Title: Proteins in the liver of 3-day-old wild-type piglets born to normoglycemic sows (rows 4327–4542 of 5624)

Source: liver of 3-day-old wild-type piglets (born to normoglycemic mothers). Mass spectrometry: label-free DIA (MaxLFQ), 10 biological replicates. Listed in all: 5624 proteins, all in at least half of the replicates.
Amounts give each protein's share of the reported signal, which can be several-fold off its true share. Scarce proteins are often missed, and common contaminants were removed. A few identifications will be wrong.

  PDCD11 Programmed cell death 11 [A0A286ZST2]; 14 ppm
  BRD3 Bromodomain containing 3 [A0A480YGR8]; 14 ppm
  MARK3 Non-specific serine/threonine protein kinase [A0A286ZRK5]; 14 ppm
  MACO1 Macoilin [Q2TLZ2]; 14 ppm
  TAMM41 CDP-diacylglycerol synthase [A0A5G2R6W5]; 14 ppm
  ELMO3 Engulfment and cell motility 3 [A0A5G2QVJ7]; 14 ppm
  MOB2 MOB kinase activator 2 [A0A287AS37]; 14 ppm
  GABARAPL2 GABA type A receptor associated protein like 2 [F2Z5I0]; 14 ppm
  PAQR7 Membrane progestin receptor alpha [Q865K8]; 14 ppm
  SNRNP27 U4/U6.U5 small nuclear ribonucleoprotein 27 kDa protein [I3LA25]; 14 ppm
  UBR1 E3 ubiquitin-protein ligase [A0A286ZPW1]; 14 ppm
  TRAPPC13 Trafficking protein particle complex subunit 13 [A0A287BKG4]; 14 ppm
  INTS9 Integrator complex subunit 9 [A0A5G2QW40]; 14 ppm
  RBBP6 E3 ubiquitin-protein ligase RBBP6 isoform 2 [A0A287A5U1]; 14 ppm
  CD276 CD276 molecule [A0A287AJ27]; 14 ppm
  SFT2D3 Vesicle transport protein [F1RQI9]; 14 ppm
  PDCL Phosducin like [A0A286ZXX5]; 14 ppm
  ALG2 Alpha-1,3/1,6-mannosyltransferase ALG2 [F1SSE6]; 14 ppm
  UTP15 U3 small nucleolar RNA-associated protein 15 homolog [F1S2K2]; 14 ppm
  TEK Receptor protein-tyrosine kinase [F1SP85]; 14 ppm
  SLC4A1AP Solute carrier family 4 member 1 adaptor protein [F1SED8]; 14 ppm
  INTS1 Integrator complex subunit 1 [F1RIV4]; 14 ppm
  PDS5B PDS5 cohesin associated factor B [A0A286ZSB7]; 14 ppm
  STXBP1 Syntaxin binding protein 1 [F1RS11]; 14 ppm
  POM121C Uncharacterized protein [A0A287ACY9]; 14 ppm
  DENND4A DENN domain containing 4A [A0A286ZRP0]; 14 ppm
  TDRD3 Tudor domain-containing protein 3 [A0A5G2QSB2]; 14 ppm
  ITSN2 Intersectin 2 [A0A5G2QB09]; 14 ppm
  GIT2 ARF GTPase-activating protein GIT2 isoform 5 [A0A287A772]; 14 ppm
  ARAP1 ArfGAP with RhoGAP domain, ankyrin repeat and PH domain 1 [A0A5G2QQ18]; 14 ppm
  GID8 GID complex subunit 8 homolog [A0A287BNZ0]; 14 ppm
  ATG7 Ubiquitin-like modifier-activating enzyme ATG7 [A0A287AK56]; 13 ppm
  VAMP4 Vesicle-associated membrane protein 4 [A0A480C275]; 13 ppm
  GLTP Glycolipid transfer protein [P68266]; 13 ppm
  SBF1 SET binding factor 1 [F1RXT5]; 13 ppm
  MRPL20 39S ribosomal protein L20, mitochondrial isoform 1 [A0A286ZU56]; 13 ppm
  UBL5 Ubiquitin-like protein 5 [B4F450]; 13 ppm
  COG2 Component of oligomeric golgi complex 2 [F1RG46]; 13 ppm
  NEBL Nebulette [A0A286ZNE6]; 13 ppm
  TMEM87A Transmembrane protein 87A [A0A5G2QJS1]; 13 ppm
  THOC7 THO complex subunit 7 homolog [A0A287BD32]; 13 ppm
  PANK1 Uncharacterized protein [A0A287APU9]; 13 ppm
  CAMK1D Calcium/calmodulin dependent protein kinase ID [A0A5G2QEK8]; 13 ppm
  CRNKL1 Crooked neck pre-mRNA splicing factor 1 [A0A287AHU4]; 13 ppm
  MRPS14 28S ribosomal protein S14, mitochondrial [A0A0M3KL53]; 13 ppm
  PIH1D1 PIH1 domain containing 1 [A0A287ACS5]; 13 ppm
  SOS1 Son of sevenless homolog 1 [A0A286ZUQ0]; 13 ppm
  SRPK1 SRSF protein kinase 1 [A0A286ZWV2]; 13 ppm
  POP1 POP1 homolog, ribonuclease P/MRP subunit [F1S0M3]; 13 ppm
  ALOX15 Polyunsaturated fatty acid lipoxygenase ALOX15 [P16469]; 13 ppm, seen in 9 of 10
  PMM1 Phosphomannomutase [F1SRD8]; 13 ppm
  NUDT4 Nudix hydrolase domain-containing protein [A0A287A8H7]; 13 ppm
  CIAO3 Cytosolic iron-sulfur assembly component 3 [F1RG50]; 13 ppm
  PIGU Phosphatidylinositol glycan anchor biosynthesis class U [A0A5G2QLN7]; 13 ppm
  PPP1R8 Protein phosphatase 1 regulatory subunit 8 [I3LFB1]; 13 ppm
  TGFBR3 Transforming growth factor beta receptor type 3 [P35054]; 13 ppm
  MRPL28 39S ribosomal protein L28, mitochondrial [A0A286ZTW8]; 13 ppm
  F5 Coagulation factor V [Q9GLP1]; 13 ppm
  BNIP3 BCL2 interacting protein 3 [A0A286ZK46]; 13 ppm
  VAV2 Vav guanine nucleotide exchange factor 2 [A0A287B8N4]; 13 ppm
  PPP1R3B Protein phosphatase 1 regulatory subunit [A0A5G2QRJ8]; 13 ppm
  DNAAF5 Dynein axonemal assembly factor 5 [F1RIY8]; 13 ppm
  ISLR Immunoglobulin superfamily containing leucine rich repeat [A0A5G2QE94]; 13 ppm
  PLEKHO2 PH domain-containing protein [A0A287AFQ5]; 13 ppm
  PSMB10 Proteasome subunit beta [A0A287BRV0]; 13 ppm
  BCAP29 B-cell receptor-associated protein [A0A5G2QWU4]; 13 ppm
  IGFBP4 Insulin-like growth factor-binding protein 4 [P24854]; 13 ppm
  SMTN Smoothelin [A0A5G2QI59]; 13 ppm
  ARHGAP45 Minor histocompatibility protein HA-1 isoform X3 [A0A287BH96]; 13 ppm
  PPCDC Phosphopantothenoylcysteine decarboxylase [A0A287BCN6]; 13 ppm
  CLP1 Polyribonucleotide 5'-hydroxyl-kinase Clp1 [A0A286ZKE4]; 13 ppm
  MPG 3-methyladenine DNA glycosidase [A0A287A8J6]; 13 ppm
  MINDY3 Ubiquitin carboxyl-terminal hydrolase MINDY [F1RW87]; 13 ppm
  SCAF11 SR-related CTD associated factor 11 [A0A286ZJH4]; 13 ppm
  SDF2 Stromal cell-derived factor 2 [F1RNB1]; 13 ppm
  FBXO3 F-box protein 3 [A0A5G2QM08]; 13 ppm
  CEBPA CCAAT enhancer binding protein alpha [F1RNW6]; 13 ppm
  ITPR1 Inositol 1,4,5-trisphosphate receptor [A0A286ZUQ1]; 13 ppm
  NCAPG Non-SMC condensin I complex subunit G [F1S5C5]; 13 ppm
  RIPK2 Receptor-interacting serine/threonine-protein kinase 2 [K7GL70]; 13 ppm
  TK1 Thymidine kinase [A0A286ZID2]; 13 ppm
  UBE2C Ubiquitin conjugating enzyme E2 C [F1SC78]; 13 ppm
  MASP1 Mannan binding lectin serine peptidase 1 [D5L7X4]; 13 ppm
  RPRD2 Regulation of nuclear pre-mRNA domain containing 2 [A0A287B756]; 13 ppm
  BIN2 Bridging integrator 2 [I3L7Y9]; 13 ppm
  NAA20 N-alpha-acetyltransferase 20 isoform a [A0A287B3Q5]; 13 ppm
  TMEM192 Transmembrane protein 192 [A0A5G2QAF7]; 13 ppm, seen in 7 of 10
  AKAP17A A-kinase anchoring protein 17A [A0A287AHC7]; 13 ppm
  UTP4 U3 small nucleolar RNA-associated protein 4 homolog isoform 1 [A0A5G2QG80]; 13 ppm
  MVB12A ESCRT-I complex subunit MVB12A [A0A287AP77]; 13 ppm
  HSPB8 Heat shock protein beta-8 [A0A286ZID4]; 13 ppm
  CNOT9 CCR4-NOT transcription complex subunit 9 [A0A287BCC7]; 13 ppm
  SUN1 Sad1 and UNC84 domain containing 1 [A0A287AKW9]; 13 ppm
  PPIC Peptidyl-prolyl cis-trans isomerase [A0A287AEA2]; 13 ppm
  CHMP7 Charged multivesicular body protein 7 [A0A287AD66]; 13 ppm
  GATAD2A GATA zinc finger domain containing 2A [A0A286ZYU3]; 13 ppm
  PCID2 PCI domain containing 2 [A0A480KLG8]; 13 ppm
  ZFYVE19 Zinc finger FYVE-type containing 19 [A0A5G2R1F7]; 13 ppm
  BAZ1B Bromodomain adjacent to zinc finger domain 1B [I3LCE6]; 13 ppm
  HERC1 HECT and RLD domain containing E3 ubiquitin protein ligase family member 1 [F1S098]; 13 ppm
  ZFYVE21 Zinc finger FYVE domain-containing protein 21 isoform 2 [A0A287BE50]; 13 ppm
  GPR182 G protein-coupled receptor 182 [A0A287ARV3]; 13 ppm
  EXOC3L4 Exocyst complex component 3 like 4 [A0A287ARL3]; 13 ppm
  TELO2 Telomere length regulation protein TEL2 homolog [A0A287AD90]; 13 ppm
  PPIP5K2 Inositol hexakisphosphate and diphosphoinositol-pentakisphosphate kinase [A0A286ZMF1]; 13 ppm
  PCDH1 Protocadherin 1 [A0A287AU89]; 13 ppm
  ABCG5 ATP binding cassette subfamily G member 5 [A0A287BJK7]; 13 ppm
  MLIP Muscular LMNA interacting protein [A0A287A928]; 13 ppm
  TUT7 Terminal uridylyl transferase 7 [A0A287ASP0]; 13 ppm
  CAV1 Caveolin-1 [Q6RVA9]; 13 ppm
  MEPCE RNA methyltransferase [A0A480IT56]; 13 ppm
  RHOT2 Mitochondrial Rho GTPase 2 [Q864R5]; 13 ppm
  EPB41L1 FERM domain-containing protein [A0A286ZJ88]; 13 ppm
  SDR42E1 Short chain dehydrogenase/reductase family 42E, member 1 [A0A287A6U6]; 13 ppm
  SPTB Spectrin beta chain [A0A287A113]; 13 ppm
  RNASE4 Ribonuclease 4 [P15468]; 13 ppm
  TSC22D1 TSC22 domain family member 1 [A0A287AII3]; 13 ppm
  UTP14A Uncharacterized protein [A0A5G2QFJ2]; 13 ppm
  SLC15A4 Solute carrier family 15 member 4 [I3LDX0]; 13 ppm
  RNF128 Ring finger protein 128 [A0A5G2QKA5]; 13 ppm, seen in 9 of 10
  MYEF2 Myelin expression factor 2 [A0A287BCK9]; 13 ppm
  ADAMTSL4 ADAMTS like 4 [A0A287ANN1]; 13 ppm, seen in 8 of 10
  LDLR Low-density lipoprotein receptor [Q28832]; 13 ppm
  WDR7 WD repeat domain 7 [A0A287BCP8]; 13 ppm
  XPNPEP3 Putative Xaa-Pro aminopeptidase 3 isoform X1 [A0A286ZP46]; 13 ppm
  RBCK1 RanBP-type and C3HC4-type zinc finger-containing protein 1 [F1S7J3]; 13 ppm
  PDZD11 PDZ domain-containing protein 11 [Q6QA76]; 13 ppm
  DUS3L tRNA-dihydrouridine(47) synthase [A0A288CFU9]; 13 ppm
  RABGAP1 Rab GTPase-activating protein 1 isoform X1 [I3LBD0]; 13 ppm
  DNAJB6 J domain-containing protein [A0A286ZWP6]; 13 ppm
  LCAT Phosphatidylcholine-sterol acyltransferase [P30930]; 12 ppm
  RNF146 E3 ubiquitin-protein ligase [A0A287BDW7]; 12 ppm
  ARHGAP5 Rho GTPase activating protein 5 [I3LD06]; 12 ppm
  PPIL4 Peptidyl-prolyl cis-trans isomerase [I3LGX0]; 12 ppm
  PEX6 Peroxisomal biogenesis factor 6 [F6PVU3]; 12 ppm
  ZNF638 Zinc finger protein 638 [A0A287A0A1]; 12 ppm
  MTHFD1L Formyltetrahydrofolate synthetase [A0A287ATN5]; 12 ppm
  RIPOR1 RHO family interacting cell polarization regulator 1 [A0A287AA53]; 12 ppm
  POLR2J RNA_pol_L_2 domain-containing protein [A0A5G2QRV8]; 12 ppm
  ITFG2 Integrin alpha FG-GAP repeat containing 2 [F1SK87]; 12 ppm
  THUMPD2 THUMP domain containing 2 [A0A287B0I2]; 12 ppm
  VRK1 VRK serine/threonine kinase 1 [F1SAQ6]; 12 ppm
  GUCY1B1 Guanylate cyclase [F1RW97]; 12 ppm
  UBLCP1 Nuclear proteasome inhibitor UBLCP1 [A0A287BNL3]; 12 ppm
  SEPTIN6 Septin [A0A173G6H1]; 12 ppm
  CLN5 Uncharacterized protein [A0A287B406]; 12 ppm
  MYCBP2 RCR-type E3 ubiquitin transferase [F1RP77]; 12 ppm
  MACROH2A2 Core histone macro-H2A [A0A287AKA3]; 12 ppm
  SLC1A4 Amino acid transporter [I3LAL2]; 12 ppm
  PROSER2 Proline and serine rich 2 [I3LVG7]; 12 ppm
  PLPP3 Phospholipid phosphatase 3 [A0A287ABN3]; 12 ppm
  LOC110256000 Amine oxidase [F1S1G8]; 12 ppm, seen in 8 of 10
  RAB30 RAB30, member RAS oncogene family [F2Z5W1]; 12 ppm
  DGAT1 O-acyltransferase [A0A286ZKB2]; 12 ppm
  CAPN5 Calpain 5 [F1SUK6]; 12 ppm
  PDP1 Pyruvate dehyrogenase phosphatase catalytic subunit 1 [A0A287A5F9]; 12 ppm
  CYBRD1 Cytochrome b reductase 1 [B2ZPK1]; 12 ppm
  CDC40 Cell division cycle 40 [F1RSY9]; 12 ppm
  VPS39 VPS39 subunit of HOPS complex [F1SFK5]; 12 ppm
  GOLM1 Golgi membrane protein 1 [F1S4I1]; 12 ppm
  ATP11C Phospholipid-transporting ATPase [A0A286ZST4]; 12 ppm
  PWP2 Utp12 domain-containing protein [I3LBR8]; 12 ppm
  FAM20C Extracellular serine/threonine protein kinase FAM20C isoform X1 [I3LU40]; 12 ppm
  ATG2B Autophagy related 2B [A0A287BFM0]; 12 ppm
  NISCH PX domain-containing protein [A0A287AIR8]; 12 ppm
  MBD2 Methyl-CpG binding domain protein 2 [F1RPM5]; 12 ppm
  LOC100737821 4HBT domain-containing protein [I3L7X7]; 12 ppm
  TPCN1 Two pore segment channel 1 [A0A287BJ75]; 12 ppm
  ATP23 Mitochondrial inner membrane protease ATP23 [F1SKD9]; 12 ppm
  AATF Apoptosis antagonizing transcription factor [A0A480MDM3]; 12 ppm
  CAMLG Guided entry of tail-anchored proteins factor [A0A287AAY2]; 12 ppm
  ARAP3 Arf-GAP with Rho-GAP domain, ANK repeat and PH domain-containing protein 3 [A0A480KQN9]; 12 ppm
  ME2 Malic enzyme [A0A286ZNS2]; 12 ppm
  AKAP8L A-kinase anchor protein 8-like isoform X1 [A0A480T358]; 12 ppm
  IRF2BP1 Interferon regulatory factor 2 binding protein 1 [F1RM42]; 12 ppm
  CALN1 Radical S-adenosyl methionine and flavodoxin domain-containing protein 1 [A0A287AAJ1]; 12 ppm
  RAF1 RAF proto-oncogene serine/threonine-protein kinase isoform a [I3LAS8]; 12 ppm
  RNF167 RING-type E3 ubiquitin transferase [F1RFY0]; 12 ppm
  COG8 Component of oligomeric Golgi complex 8 [F1S390]; 12 ppm
  NUDT22 Nudix hydrolase 22 [A0A5G2QTU6]; 12 ppm
  TAOK3 TAO kinase 3 [F1RKG9]; 12 ppm
  C6 Complement component C6 [A0A5G2R8T9]; 12 ppm, seen in 9 of 10
  CNNM3 Cyclin and CBS domain divalent metal cation transport mediator 3 [A0A5G2QZI1]; 12 ppm
  CDC42EP5 CDC42 effector protein 5 [A0A287B0J2]; 12 ppm
  PIGO GPI ethanolamine phosphate transferase 3 [F1SIH4]; 12 ppm
  VAV1 Proto-oncogene vav [A0A286ZQX2]; 12 ppm
  TMEM177 Transmembrane protein 177 [F1RXW5]; 12 ppm
  MED18 Mediator of RNA polymerase II transcription subunit 18 [I3LR60]; 12 ppm, seen in 9 of 10
  SLC2A8 Solute carrier family 2 member 8 [A0A480HHY7]; 12 ppm, seen in 8 of 10
  EXOSC5 Exosome component 5 [F1RH84]; 12 ppm
  GGA3 Golgi associated, gamma adaptin ear containing, ARF binding protein 3 [A0A286ZN77]; 12 ppm
  CCDC90B Coiled-coil domain containing 90B [F1STU7]; 12 ppm
  BTAF1 B-TFIID TATA-box binding protein associated factor 1 [A0A287AFM0]; 12 ppm
  UACA Uveal autoantigen with coiled-coil domains and ankyrin repeats [A0A287A4D9]; 12 ppm
  FPGS Folylpolyglutamate synthase [A0A287A2J6]; 12 ppm
  ANGPTL3 Angiopoietin like 3 [F1S7Z7]; 12 ppm, seen in 9 of 10
  IRF6 Interferon regulatory factor 6 [E9LK28]; 12 ppm
  BAK1 BCL2 antagonist/killer 1 [F1RZR2]; 12 ppm
  ANKZF1 C2H2-type domain-containing protein [A0A287B3B7]; 12 ppm
  SH3BP1 Uncharacterized protein [A0A5G2R0D9]; 12 ppm
  ALG10 Dol-P-Glc:Glc(2)Man(9)GlcNAc(2)-PP-Dol alpha-1,2-glucosyltransferase [I3LNP0]; 12 ppm
  NT5DC1 5'-nucleotidase domain containing 1 [K7GPB8]; 12 ppm
  MIDEAS Mitotic deacetylase associated SANT domain protein [F1S3I8]; 12 ppm
  PLEKHA5 Pleckstrin homology domain containing A5 [A0A287BJU9]; 12 ppm
  EHBP1 EH domain binding protein 1 [A0A287AB72]; 12 ppm
  INTS13 Integrator complex subunit 13 [I3LTH2]; 12 ppm
  TSEN2 tRNA-splicing endonuclease subunit Sen2 [A0A286ZRP1]; 12 ppm
  EPHB4 Receptor protein-tyrosine kinase [F1RMX5]; 12 ppm
  SLC35E1 Solute carrier family 35 member E1 [F1S9W2]; 12 ppm, seen in 9 of 10
  C8G Complement C8 gamma chain [A0A287AFQ4]; 12 ppm
  MRC2 Mannose receptor C type 2 [F1RRU7]; 12 ppm, seen in 9 of 10
  SMNDC1 Survival motor neuron domain containing 1 [F1S5M7]; 12 ppm
  GALNT7 Polypeptide N-acetylgalactosaminyltransferase [A0A287B761]; 12 ppm
  LOC102162880 Pre-mRNA-splicing factor ISY1 homolog [A0A287A035]; 12 ppm
  SDHAF2 Succinate dehydrogenase assembly factor 2, mitochondrial [A0A287B6S6]; 12 ppm
  STX6 Syntaxin 6 [A0A287ABI8]; 12 ppm, seen in 9 of 10